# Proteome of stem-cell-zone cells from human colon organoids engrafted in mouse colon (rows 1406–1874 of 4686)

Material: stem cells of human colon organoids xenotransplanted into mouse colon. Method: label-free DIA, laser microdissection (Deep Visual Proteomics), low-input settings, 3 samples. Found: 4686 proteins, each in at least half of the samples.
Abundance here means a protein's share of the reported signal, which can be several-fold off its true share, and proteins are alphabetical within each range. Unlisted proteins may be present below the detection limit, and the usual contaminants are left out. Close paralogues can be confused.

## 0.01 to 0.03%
gene_name	accession	protein
ABCD3	P28288	ATP-binding cassette sub-family D member 3
ABHD10	Q9NUJ1	Palmitoyl-protein thioesterase ABHD10, mitochondrial
ABRACL	Q9P1F3	Costars family protein ABRACL
ACAD10	Q6JQN1	Acyl-CoA dehydrogenase family member 10
ACBD3	Q9H3P7	Golgi resident protein GCP60
ACIN1	Q9UKV3	Apoptotic chromatin condensation inducer in the nucleus
ACOT13	Q9NPJ3	Acyl-coenzyme A thioesterase 13
ACSS1	Q9NUB1	Acetyl-coenzyme A synthetase 2-like, mitochondrial
ACSS2	Q9NR19	Acetyl-coenzyme A synthetase, cytoplasmic
ACY1	Q03154	Aminoacylase-1
AFDN	P55196	Afadin
AGA	P20933	N(4)-(beta-N-acetylglucosaminyl)-L-asparaginase
AGMAT	Q9BSE5	Guanidino acid hydrolase, mitochondrial
AGPS	O00116	Alkyldihydroxyacetonephosphate synthase, peroxisomal
AHCYL2	Q96HN2	Adenosylhomocysteinase 3
AHNAK2	Q8IVF2	Protein AHNAK2
AK4	P27144	Adenylate kinase 4, mitochondrial
AKR1B1	P15121	Aldo-keto reductase family 1 member B1
AKR1B10	O60218	Aldo-keto reductase family 1 member B10
ALDOB	P05062	Fructose-bisphosphate aldolase B
ALDOC	P09972	Fructose-bisphosphate aldolase C
ALG5	Q9Y673	Dolichyl-phosphate beta-glucosyltransferase
ANP32E	Q9BTT0	Acidic leucine-rich nuclear phosphoprotein 32 family member E
AP3B1	O00203	AP-3 complex subunit beta-1
AP3S1	Q92572	AP-3 complex subunit sigma-1
AQR	O60306	RNA helicase aquarius
ARL6IP5	O75915	PRA1 family protein 3
ARL8B	Q9NVJ2	ADP-ribosylation factor-like protein 8B
ATL3	Q6DD88	Atlastin-3
ATP2B1	P20020	Plasma membrane calcium-transporting ATPase 1
ATP5MK	Q96IX5	ATP synthase F(0) complex subunit k, mitochondrial
ATP6AP1	Q15904	V-type proton ATPase subunit S1
ATP6V1G1	O75348	V-type proton ATPase subunit G 1
BAG6	P46379	Large proline-rich protein BAG6
BCKDHB	P21953	2-oxoisovalerate dehydrogenase subunit beta, mitochondrial
BCL2L2	Q92843	Bcl-2-like protein 2
BDP1	A6H8Y1	Transcription factor TFIIIB component B'' homolog
CACYBP	Q9HB71	Calcyclin-binding protein
CALML4	Q96GE6	Calmodulin-like protein 4
CALU	O43852	Calumenin
CANT1	Q8WVQ1	Soluble calcium-activated nucleotidase 1
CAPN5	O15484	Calpain-5
CARMIL1	Q5VZK9	F-actin-uncapping protein LRRC16A
CARS2	Q9HA77	Probable cysteine--tRNA ligase, mitochondrial
CASP3	P42574	Caspase-3
CC2D1A	Q6P1N0	Coiled-coil and C2 domain-containing protein 1A
CD47	Q08722	Leukocyte surface antigen CD47
CD63	P08962	CD63 antigen
CDC5L	Q99459	Cell division cycle 5-like protein
CDK11B	P21127	Cyclin-dependent kinase 11B
CDKN2AIP	Q9NXV6	CDKN2A-interacting protein
CDS2	O95674	Phosphatidate cytidylyltransferase 2
CDV3	Q9UKY7	Protein CDV3 homolog
CGN	Q9P2M7	Cingulin
CHD4	Q14839	Chromodomain-helicase-DNA-binding protein 4
CLIC4	Q9Y696	Chloride intracellular channel protein 4
CMAS	Q8NFW8	N-acylneuraminate cytidylyltransferase
CNP	P09543	2',3'-cyclic-nucleotide 3'-phosphodiesterase
COASY	Q13057	Bifunctional coenzyme A synthase
COG8	Q96MW5	Conserved oligomeric Golgi complex subunit 8
COL18A1	P39060	Collagen alpha-1(XVIII) chain
COQ8A	Q8NI60	Atypical kinase COQ8A, mitochondrial
COQ9	O75208	Ubiquinone biosynthesis protein COQ9, mitochondrial
CRKL	P46109	Crk-like protein
CRYBG1	Q9Y4K1	Beta/gamma crystallin domain-containing protein 1
CRYL1	Q9Y2S2	Lambda-crystallin homolog
CSNK1A1	P48729	Casein kinase I isoform alpha
CSNK2A1	P68400	Casein kinase II subunit alpha
CSTF2	P33240	Cleavage stimulation factor subunit 2
CSTF3	Q12996	Cleavage stimulation factor subunit 3
CTSB	P07858	Cathepsin B
CTSS	P25774	Cathepsin S
DAP3	P51398	Small ribosomal subunit protein mS29
DBT	P11182	Lipoamide acyltransferase component of branched-chain alpha-keto acid dehydrogenase complex, mitochondrial
DCTN1	Q14203	Dynactin subunit 1
DCTN3	O75935	Dynactin subunit 3
DCXR	Q7Z4W1	L-xylulose reductase
DDRGK1	Q96HY6	DDRGK domain-containing protein 1
DDX19A	Q9NUU7	ATP-dependent RNA helicase DDX19A
DDX23	Q9BUQ8	Probable ATP-dependent RNA helicase DDX23
DDX6	P26196	Probable ATP-dependent RNA helicase DDX6
DECR2	Q9NUI1	Peroxisomal 2,4-dienoyl-CoA reductase [(3E)-enoyl-CoA-producing]
DERL1	Q9BUN8	Derlin-1
DKC1	O60832	H/ACA ribonucleoprotein complex subunit DKC1
DLG1	Q12959	Disks large homolog 1
DNAJC11	Q9NVH1	DnaJ homolog subfamily C member 11
DNM1L	O00429	Dynamin-1-like protein
DNPH1	O43598	5-hydroxymethyl-dUMP N-hydrolase
DYNC1LI1	Q9Y6G9	Cytoplasmic dynein 1 light intermediate chain 1
DYNLRB1	Q9NP97	Dynein light chain roadblock-type 1
ECM1	Q16610	Extracellular matrix protein 1
EFTUD2	Q15029	116 kDa U5 small nuclear ribonucleoprotein component
EIF4G2	P78344	Eukaryotic translation initiation factor 4 gamma 2
EMC1	Q8N766	ER membrane protein complex subunit 1
ENDOD1	O94919	Endonuclease domain-containing 1 protein
ENY2	Q9NPA8	Transcription and mRNA export factor ENY2
EPN1	Q9Y6I3	Epsin-1
EPS8L2	Q9H6S3	Epidermal growth factor receptor kinase substrate 8-like protein 2
ERAP1	Q9NZ08	Endoplasmic reticulum aminopeptidase 1
ERLIN1	O75477	Erlin-1
ERO1A	Q96HE7	ERO1-like protein alpha
ERP29	P30040	Endoplasmic reticulum resident protein 29
ETFDH	Q16134	Electron transfer flavoprotein-ubiquinone oxidoreductase, mitochondrial
EXOC4	Q96A65	Exocyst complex component 4
EXOC5	O00471	Exocyst complex component 5
FAM114A1	Q8IWE2	Protein NOXP20
FAM136A	Q96C01	Protein FAM136A
FARSA	Q9Y285	Phenylalanine--tRNA ligase alpha subunit
FBN2	P35556	Fibrillin-2
FKBP3	Q00688	Peptidyl-prolyl cis-trans isomerase FKBP3
FLII	Q13045	Protein flightless-1 homolog
FLOT1	O75955	Flotillin-1
FMO2	Q99518	Flavin-containing monooxygenase 2
FN3KRP	Q9HA64	Ketosamine-3-kinase
FOXRED1	Q96CU9	FAD-dependent oxidoreductase domain-containing protein 1
GAK	O14976	Cyclin-G-associated kinase
GALK1	P51570	Galactokinase
GALK2	Q01415	N-acetylgalactosamine kinase
GALM	Q96C23	Galactose mutarotase
GALNT1	Q10472	Polypeptide N-acetylgalactosaminyltransferase 1
GALNT3	Q14435	Polypeptide N-acetylgalactosaminyltransferase 3
GALNT4	Q8N4A0	Polypeptide N-acetylgalactosaminyltransferase 4
GATC	O43716	Glutamyl-tRNA(Gln) amidotransferase subunit C, mitochondrial
GGH	Q92820	Gamma-glutamyl hydrolase
GIPC2	Q8TF65	PDZ domain-containing protein GIPC2
GIT1	Q9Y2X7	ARF GTPase-activating protein GIT1
GM2A	P17900	Ganglioside GM2 activator
GNL1	P36915	Guanine nucleotide-binding protein-like 1
GOLIM4	O00461	Golgi integral membrane protein 4
GOLM2	Q6P4E1	Protein GOLM2
GORASP2	Q9H8Y8	Golgi reassembly-stacking protein 2
GPS1	Q13098	COP9 signalosome complex subunit 1
GPX3	P22352	Glutathione peroxidase 3
GRB2	P62993	Growth factor receptor-bound protein 2
GSDMA	Q96QA5	Gasdermin-A
GSDMD	P57764	Gasdermin-D
GSTA1	P08263	Glutathione S-transferase A1
GSTZ1	O43708	Maleylacetoacetate isomerase
HK2	P52789	Hexokinase-2
HNMT	P50135	Histamine N-methyltransferase
HNRNPH2	P55795	Heterogeneous nuclear ribonucleoprotein H2
HSP90AB2P	Q58FF8	Putative heat shock protein HSP 90-beta 2
HSPH1	Q92598	Heat shock protein 105 kDa
HTATIP2	Q9BUP3	Protein HTATIP2
HUWE1	Q7Z6Z7	E3 ubiquitin-protein ligase HUWE1
IDH3B	O43837	Isocitrate dehydrogenase [NAD] subunit beta, mitochondrial
ILK	Q13418	Scaffold protein ILK
ILVBL	A1L0T0	2-hydroxyacyl-CoA lyase 2
IPO4	Q8TEX9	Importin-4
IQGAP2	Q13576	Ras GTPase-activating-like protein IQGAP2
ISOC1	Q96CN7	Isochorismatase domain-containing protein 1
JPT2	Q9H910	Jupiter microtubule associated homolog 2
KIF13B	Q9NQT8	Kinesin-like protein KIF13B
KPNA4	O00629	Importin subunit alpha-3
KRAS	P01116	GTPase KRas
LAMA5	O15230	Laminin subunit alpha-5
LAMB3	Q13751	Laminin subunit beta-3
LSM2	Q9Y333	U6 snRNA-associated Sm-like protein LSm2
LSM4	Q9Y4Z0	U6 snRNA-associated Sm-like protein LSm4
LSM6	P62312	U6 snRNA-associated Sm-like protein LSm6
LXN	Q9BS40	Latexin
MAP7	Q14244	Ensconsin
MCCC1	Q96RQ3	Methylcrotonoyl-CoA carboxylase subunit alpha, mitochondrial
MEMO1	Q9Y316	Protein MEMO1
MIA3	Q5JRA6	Transport and Golgi organization protein 1 homolog
MISP	Q8IVT2	Mitotic interactor and substrate of PLK1
MRPL19	P49406	Large ribosomal subunit protein bL19m
MRPL20	Q9BYC9	Large ribosomal subunit protein bL20m
MRPL41	Q8IXM3	Large ribosomal subunit protein mL41
MRPS16	Q9Y3D3	Small ribosomal subunit protein bS16m
MRPS5	P82675	Small ribosomal subunit protein uS5m
MTA2	O94776	Metastasis-associated protein MTA2
MTPN	P58546	Myotrophin
MTREX	P42285	Exosome RNA helicase MTR4
MYDGF	Q969H8	Myeloid-derived growth factor
MYO18A	Q92614	Unconventional myosin-XVIIIa
MYO1E	Q12965	Unconventional myosin-Ie
MYO5B	Q9ULV0	Unconventional myosin-Vb
MYO6	Q9UM54	Unconventional myosin-VI
NAP1L1	P55209	Nucleosome assembly protein 1-like 1
NAPG	Q99747	Gamma-soluble NSF attachment protein
NAT10	Q9H0A0	RNA cytidine acetyltransferase
NCAM1	P13591	Neural cell adhesion molecule 1
NCBP2	P52298	Nuclear cap-binding protein subunit 2
NCLN	Q969V3	BOS complex subunit NCLN
NDUFB1	O75438	NADH dehydrogenase [ubiquinone] 1 beta subcomplex subunit 1
NID1	P14543	Nidogen-1
NOLC1	Q14978	Nucleolar and coiled-body phosphoprotein 1
NOMO1	Q15155	BOS complex subunit NOMO1
NSUN2	Q08J23	RNA cytosine C(5)-methyltransferase NSUN2
NUBPL	Q8TB37	Iron-sulfur cluster transfer protein NUBPL
NUTF2	P61970	Nuclear transport factor 2
OCIAD1	Q9NX40	OCIA domain-containing protein 1
PAFAH1B2	P68402	Platelet-activating factor acetylhydrolase IB subunit alpha2
PAPSS1	O43252	Bifunctional 3'-phosphoadenosine 5'-phosphosulfate synthase 1
PARP4	Q9UKK3	Protein mono-ADP-ribosyltransferase PARP4
PBLD	P30039	Phenazine biosynthesis-like domain-containing protein
PCYT1A	P49585	Choline-phosphate cytidylyltransferase A
PDCD5	O14737	Programmed cell death protein 5
PDLIM5	Q96HC4	PDZ and LIM domain protein 5
PFDN2	Q9UHV9	Prefoldin subunit 2
PFDN5	Q99471	Prefoldin subunit 5
PFDN6	O15212	Prefoldin subunit 6
PGM5	Q15124	Phosphoglucomutase-like protein 5
PGRMC2	O15173	Membrane-associated progesterone receptor component 2
PHGDH	O43175	D-3-phosphoglycerate dehydrogenase
PMPCA	Q10713	Mitochondrial-processing peptidase subunit alpha
PNN	Q9H307	Pinin
POLR1D	P0DPB6	DNA-directed RNA polymerases I and III subunit RPAC2
PPP2R2A	P63151	Serine/threonine-protein phosphatase 2A 55 kDa regulatory subunit B alpha isoform
PPP6R2	O75170	Serine/threonine-protein phosphatase 6 regulatory subunit 2
PRKACA	P17612	cAMP-dependent protein kinase catalytic subunit alpha
PRPS2	P11908	Ribose-phosphate pyrophosphokinase 2
PRRC1	Q96M27	Protein PRRC1
PSMB5	P28074	Proteasome subunit beta type-5
PSMB8	P28062	Proteasome subunit beta type-8
PSMD4	P55036	26S proteasome non-ATPase regulatory subunit 4
PSMD8	P48556	26S proteasome non-ATPase regulatory subunit 8
PSMD9	O00233	26S proteasome non-ATPase regulatory subunit 9
PTK7	Q13308	Inactive tyrosine-protein kinase 7
PTMS	P20962	Parathymosin
PYCARD	Q9ULZ3	Apoptosis-associated speck-like protein containing a CARD
QSOX1	O00391	Sulfhydryl oxidase 1
RAB18	Q9NP72	Ras-related protein Rab-18
RAB1B	Q9H0U4	Ras-related protein Rab-1B
RAB3D	O95716	Ras-related protein Rab-3D
RAB5B	P61020	Ras-related protein Rab-5B
RABGGTA	Q92696	Geranylgeranyl transferase type-2 subunit alpha
RAD50	Q92878	DNA repair protein RAD50
RAE1	P78406	mRNA export factor RAE1
RALA	P11233	Ras-related protein Ral-A
RANBP2	P49792	E3 SUMO-protein ligase RanBP2
RBBP4	Q09028	Histone-binding protein RBBP4
RBM47	A0AV96	RNA-binding protein 47
RBM4B	Q9BQ04	RNA-binding protein 4B
RDH14	Q9HBH5	Retinol dehydrogenase 14
REXO2	Q9Y3B8	Oligoribonuclease, mitochondrial
RMDN1	Q96DB5	Regulator of microtubule dynamics protein 1
RMDN3	Q96TC7	Regulator of microtubule dynamics protein 3
ROCK2	O75116	Rho-associated protein kinase 2
RPIA	P49247	Ribose-5-phosphate isomerase
RPL32	P62910	Large ribosomal subunit protein eL32
RPS6KA3	P51812	Ribosomal protein S6 kinase alpha-3
RRM2	P31350	Ribonucleoside-diphosphate reductase subunit M2
RTN3	O95197	Reticulon-3
SACM1L	Q9NTJ5	Phosphatidylinositol-3-phosphatase SAC1
SAP18	O00422	Histone deacetylase complex subunit SAP18
SART3	Q15020	Spliceosome associated factor 3, U4/U6 recycling protein
SCCPDH	Q8NBX0	Saccharopine dehydrogenase-like oxidoreductase
SEPTIN8	Q92599	Septin-8
SF3B6	Q9Y3B4	Splicing factor 3B subunit 6
SFXN1	Q9H9B4	Sideroflexin-1
SH3BGRL	O75368	Adapter SH3BGRL
SH3KBP1	Q96B97	SH3 domain-containing kinase-binding protein 1
SHMT1	P34896	Serine hydroxymethyltransferase, cytosolic
SHROOM3	Q8TF72	Protein Shroom3
SLC25A20	O43772	Mitochondrial carnitine/acylcarnitine carrier protein
SLC35B2	Q8TB61	Adenosine 3'-phospho 5'-phosphosulfate transporter 1
SLK	Q9H2G2	STE20-like serine/threonine-protein kinase
SMARCD2	Q92925	SWI/SNF-related matrix-associated actin-dependent regulator of chromatin subfamily D member 2
SNRNP40	Q96DI7	U5 small nuclear ribonucleoprotein 40 kDa protein
SNRPA	P09012	U1 small nuclear ribonucleoprotein A
SNX27	Q96L92	Sorting nexin-27
SNX3	O60493	Sorting nexin-3
SNX5	Q9Y5X3	Sorting nexin-5
SPCS1	Q9Y6A9	Signal peptidase complex subunit 1
SRP68	Q9UHB9	Signal recognition particle subunit SRP68
SRSF10	O75494	Serine/arginine-rich splicing factor 10
SRSF11	Q05519	Serine/arginine-rich splicing factor 11
ST6GALNAC1	Q9NSC7	Alpha-N-acetylgalactosaminide alpha-2,6-sialyltransferase 1
STAT1	P42224	Signal transducer and activator of transcription 1-alpha/beta
STK24	Q9Y6E0	Serine/threonine-protein kinase 24
STRAP	Q9Y3F4	Serine-threonine kinase receptor-associated protein
STX7	O15400	Syntaxin-7
SUGT1	Q9Y2Z0	Protein SGT1 homolog
SULT1B1	O43704	Sulfotransferase 1B1
SYAP1	Q96A49	Synapse-associated protein 1
SYNE1	Q8NF91	Nesprin-1
SYNE2	Q8WXH0	Nesprin-2
SYNPO	Q8N3V7	Synaptopodin
TANGO2	Q6ICL3	Transport and Golgi organization protein 2 homolog
TBRG4	Q969Z0	FAST kinase domain-containing protein 4
TCEA1	P23193	Transcription elongation factor A protein 1
TES	Q9UGI8	Testin
THEM6	Q8WUY1	Protein THEM6
TIA1	P31483	Cytotoxic granule associated RNA binding protein TIA1
TIMM13	Q9Y5L4	Mitochondrial import inner membrane translocase subunit Tim13
TIMM44	O43615	Mitochondrial import inner membrane translocase subunit TIM44
TLN2	Q9Y4G6	Talin-2
TMEM147	Q9BVK8	BOS complex subunit TMEM147
TMEM205	Q6UW68	Transmembrane protein 205
TMOD3	Q9NYL9	Tropomodulin-3
TMT1B	Q6UX53	Thiol S-methyltransferase TMT1B
TMX4	Q9H1E5	Thioredoxin-related transmembrane protein 4
TNPO1	Q92973	Transportin-1
TOP2B	Q02880	DNA topoisomerase 2-beta
TP53BP1	Q12888	TP53-binding protein 1
TPD52L2	O43399	Tumor protein D54
TRABD	Q9H4I3	TraB domain-containing protein
TRMT10C	Q7L0Y3	tRNA methyltransferase 10 homolog C
TSG101	Q99816	Tumor susceptibility gene 101 protein
TSPO	P30536	Translocator protein
TSTD1	Q8NFU3	Thiosulfate:glutathione sulfurtransferase
TTC38	Q5R3I4	Tetratricopeptide repeat protein 38
TXLNA	P40222	Alpha-taxilin
TXNDC12	O95881	Thioredoxin domain-containing protein 12
UBE2K	P61086	Ubiquitin-conjugating enzyme E2 K
UBE2O	Q9C0C9	(E3-independent) E2 ubiquitin-conjugating enzyme
UBQLN1	Q9UMX0	Ubiquilin-1
UBR4	Q5T4S7	E3 ubiquitin-protein ligase UBR4
UBTF	P17480	Nucleolar transcription factor 1
UCHL3	P15374	Ubiquitin carboxyl-terminal hydrolase isozyme L3
UCHL5	Q9Y5K5	Ubiquitin carboxyl-terminal hydrolase isozyme L5
UFC1	Q9Y3C8	Ubiquitin-fold modifier-conjugating enzyme 1
UMPS	P11172	Uridine 5'-monophosphate synthase
USH1C	Q9Y6N9	Harmonin
VAMP3	Q15836	Vesicle-associated membrane protein 3
VAMP5	O95183	Vesicle-associated membrane protein 5
VASP	P50552	Vasodilator-stimulated phosphoprotein
VILL	O15195	Villin-like protein
VPS25	Q9BRG1	Vacuolar protein-sorting-associated protein 25
VPS36	Q86VN1	Vacuolar protein-sorting-associated protein 36
WARS1	P23381	Tryptophan--tRNA ligase, cytoplasmic
WASH3P/WASH2P	C4AMC7	Putative WAS protein family homolog 3
YARS1	P54577	Tyrosine--tRNA ligase, cytoplasmic
ZC3HAV1L	Q96H79	Zinc finger CCCH-type antiviral protein 1-like
ZNF207	O43670	BUB3-interacting and GLEBS motif-containing protein ZNF207

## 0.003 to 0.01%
gene	accession	description
A2ML1	A8K2U0	Alpha-2-macroglobulin-like protein 1
ACAD8	Q9UKU7	Isobutyryl-CoA dehydrogenase, mitochondrial
ADK	P55263	Adenosine kinase
ADRM1	Q16186	Proteasomal ubiquitin receptor ADRM1
AK1	P00568	Adenylate kinase isoenzyme 1
AKAP9	Q99996	A-kinase anchor protein 9
ALDH3A1	P30838	Aldehyde dehydrogenase, dimeric NADP-preferring
ALKBH7	Q9BT30	Alpha-ketoglutarate-dependent dioxygenase alkB homolog 7, mitochondrial
AMPD2	Q01433	AMP deaminase 2
ASCC3	Q8N3C0	Activating signal cointegrator 1 complex subunit 3
AUH	Q13825	Methylglutaconyl-CoA hydratase, mitochondrial
BAG2	O95816	BAG family molecular chaperone regulator 2
BCAS2	O75934	Pre-mRNA-splicing factor SPF27
BCAT2	O15382	Branched-chain-amino-acid aminotransferase, mitochondrial
BPNT2	Q9NX62	Golgi-resident adenosine 3',5'-bisphosphate 3'-phosphatase
BZW2	Q9Y6E2	eIF5-mimic protein 1
CAB39	Q9Y376	Calcium-binding protein 39
CCDC12	Q8WUD4	Coiled-coil domain-containing protein 12
CCDC124	Q96CT7	Coiled-coil domain-containing protein 124
CCS	O14618	Copper chaperone for superoxide dismutase
CCT6B	Q92526	T-complex protein 1 subunit zeta-2
CEP350	Q5VT06	Centrosome-associated protein 350
CHMP3	Q9Y3E7	Charged multivesicular body protein 3
CIAPIN1	Q6FI81	Anamorsin
CISD2	Q8N5K1	CDGSH iron-sulfur domain-containing protein 2
CLIP1	P30622	CAP-Gly domain-containing linker protein 1
CLNS1A	P54105	Methylosome subunit pICln
CNN2	Q99439	Calponin-2
COA6	Q5JTJ3	Cytochrome c oxidase assembly factor 6 homolog
COPS3	Q9UNS2	COP9 signalosome complex subunit 3
COTL1	Q14019	Coactosin-like protein
CYB5A	P00167	Cytochrome b5
CYRIB	Q9NUQ9	CYFIP-related Rac1 interactor B
DCPS	Q96C86	m7GpppX diphosphatase
DDX54	Q8TDD1	ATP-dependent RNA helicase DDX54
DNAJC10	Q8IXB1	DnaJ homolog subfamily C member 10
DPM1	O60762	Dolichol-phosphate mannosyltransferase subunit 1
EFCAB6	Q5THR3	EF-hand calcium-binding domain-containing protein 6
EIF4E	P06730	Eukaryotic translation initiation factor 4E
EIF5B	O60841	Eukaryotic translation initiation factor 5B
ELAPOR1	Q6UXG2	Endosome/lysosome-associated apoptosis and autophagy regulator 1
ENSA	O43768	Alpha-endosulfine
EPS15L1	Q9UBC2	Epidermal growth factor receptor substrate 15-like 1
ESYT2	A0FGR8	Extended synaptotagmin-2
F13A1	P00488	Coagulation factor XIII A chain
FBXL8	Q96CD0	F-box/LRR-repeat protein 8
FDX1	P10109	Adrenodoxin, mitochondrial
FUT6	P51993	4-galactosyl-N-acetylglucosaminide 3-alpha-L-fucosyltransferase FUT6
G3BP2	Q9UN86	Ras GTPase-activating protein-binding protein 2
GAR1	Q9NY12	H/ACA ribonucleoprotein complex subunit 1
GSDMB	Q8TAX9	Gasdermin-B
HEPH	Q9BQS7	Hephaestin
HOXB9	P17482	Homeobox protein Hox-B9
IGF2BP2	Q9Y6M1	Insulin-like growth factor 2 mRNA-binding protein 2
IL16	Q14005	Pro-interleukin-16
IPO7	O95373	Importin-7
IPO9	Q96P70	Importin-9
ITGA2	P17301	Integrin alpha-2
KRT7	P08729	Keratin, type II cytoskeletal 7
KTN1	Q86UP2	Kinectin
LAMP2	P13473	Lysosome-associated membrane glycoprotein 2
LUC7L3	O95232	Luc7-like protein 3
LYPLAL1	Q5VWZ2	Lysophospholipase-like protein 1
MAP2K6	P52564	Dual specificity mitogen-activated protein kinase kinase 6
MAPK6	Q16659	Mitogen-activated protein kinase 6
MBOAT7	Q96N66	Membrane-bound acylglycerophosphatidylinositol O-acyltransferase MBOAT7
MCM2	P49736	DNA replication licensing factor MCM2
MIA2	Q96PC5	Melanoma inhibitory activity protein 2
MINK1	Q8N4C8	Misshapen-like kinase 1
MKI67	P46013	Proliferation marker protein Ki-67
MMAB	Q96EY8	Corrinoid adenosyltransferase MMAB
MRPL17	Q9NRX2	Large ribosomal subunit protein bL17m
MRPS2	Q9Y399	Small ribosomal subunit protein uS2m
MRPS22	P82650	Small ribosomal subunit protein mS22
MRPS23	Q9Y3D9	Small ribosomal subunit protein mS23
MRPS26	Q9BYN8	Small ribosomal subunit protein mS26
MRPS28	Q9Y2Q9	Small ribosomal subunit protein bS1m
MSH2	P43246	DNA mismatch repair protein Msh2
MUC17	Q685J3	Mucin-17
MYLK	Q15746	Myosin light chain kinase, smooth muscle
MZB1	Q8WU39	Marginal zone B- and B1-cell-specific protein
NAXD	Q8IW45	ATP-dependent (S)-NAD(P)H-hydrate dehydratase
NDUFB2	O95178	NADH dehydrogenase [ubiquinone] 1 beta subcomplex subunit 2, mitochondrial
NDUFB6	O95139	NADH dehydrogenase [ubiquinone] 1 beta subcomplex subunit 6
NELFE	P18615	Negative elongation factor E
NIT1	Q86X76	Deaminated glutathione amidase
NOP2	P46087	28S rRNA (cytosine(4447)-C(5))-methyltransferase
NUP155	O75694	Nuclear pore complex protein Nup155
NUP160	Q12769	Nuclear pore complex protein Nup160
OXA1L	Q15070	Mitochondrial inner membrane protein OXA1L
PLEKHA6	Q9Y2H5	Pleckstrin homology domain-containing family A member 6
PPIL1	Q9Y3C6	Peptidyl-prolyl cis-trans isomerase-like 1
PPP1CC	P36873	Serine/threonine-protein phosphatase PP1-gamma catalytic subunit
PRKAG1	P54619	5'-AMP-activated protein kinase subunit gamma-1
PRR4	A0A0A0MT31	Isoform of P02810, Proline-rich protein 4
PSMB3	P49720	Proteasome subunit beta type-3
PTCD3	Q96EY7	Small ribosomal subunit protein mS39
PTPN11	Q06124	Tyrosine-protein phosphatase non-receptor type 11
PTPN23	Q9H3S7	Tyrosine-protein phosphatase non-receptor type 23
RAB21	Q9UL25	Ras-related protein Rab-21
RABL6	Q3YEC7	Rab-like protein 6
RECQL	P46063	ATP-dependent DNA helicase Q1
REV3L	O60673	DNA polymerase zeta catalytic subunit
RHOG	P84095	Rho-related GTP-binding protein RhoG
RPA1	P27694	Replication protein A 70 kDa DNA-binding subunit
RPRD1A	Q96P16	Regulation of nuclear pre-mRNA domain-containing protein 1A
SAE1	Q9UBE0	SUMO-activating enzyme subunit 1
SBF1	O95248	Myotubularin-related protein 5
SCIN	Q9Y6U3	Scinderin
SCRIB	Q14160	Protein scribble homolog
SEC11C	Q9BY50	Signal peptidase complex catalytic subunit SEC11C
SEC16A	O15027	Protein transport protein Sec16A
SH3GLB2	Q9NR46	Endophilin-B2
SHTN1	A0MZ66	Shootin-1
SLC39A11	Q8N1S5	Zinc transporter ZIP11
SLC3A2	P08195	Amino acid transporter heavy chain SLC3A2
SMARCC2	Q8TAQ2	SWI/SNF complex subunit SMARCC2
SPINT1	O43278	Kunitz-type protease inhibitor 1
SRPRB	Q9Y5M8	Signal recognition particle receptor subunit beta
SRRM1	Q8IYB3	Serine/arginine repetitive matrix protein 1
SRSF4	Q08170	Serine/arginine-rich splicing factor 4
SSH3	Q8TE77	Protein phosphatase Slingshot homolog 3
ST14	Q9Y5Y6	Suppressor of tumorigenicity 14 protein
STAT3	P40763	Signal transducer and activator of transcription 3
STX4	Q12846	Syntaxin-4
TACC2	O95359	Transforming acidic coiled-coil-containing protein 2
TACO1	Q9BSH4	Translational activator of cytochrome c oxidase 1
TARS2	Q9BW92	Threonine--tRNA ligase, mitochondrial
TAX1BP3	O14907	Tax1-binding protein 3
THOC2	Q8NI27	THO complex subunit 2
TIMM9	Q9Y5J7	Mitochondrial import inner membrane translocase subunit Tim9
TMED5	Q9Y3A6	Transmembrane emp24 domain-containing protein 5
TMEM33	P57088	Transmembrane protein 33
TMLHE	Q9NVH6	Trimethyllysine dioxygenase, mitochondrial
TOMM22	Q9NS69	Mitochondrial import receptor subunit TOM22 homolog
TTLL12	Q14166	Tubulin--tyrosine ligase-like protein 12
UBXN1	Q04323	UBX domain-containing protein 1
UGT2B17	O75795	UDP-glucuronosyltransferase 2B17
USP10	Q14694	Ubiquitin carboxyl-terminal hydrolase 10
WDR77	Q9BQA1	Methylosome protein WDR77
ZC3H15	Q8WU90	Zinc finger CCCH domain-containing protein 15
ZC3HAV1	Q7Z2W4	Zinc finger CCCH-type antiviral protein 1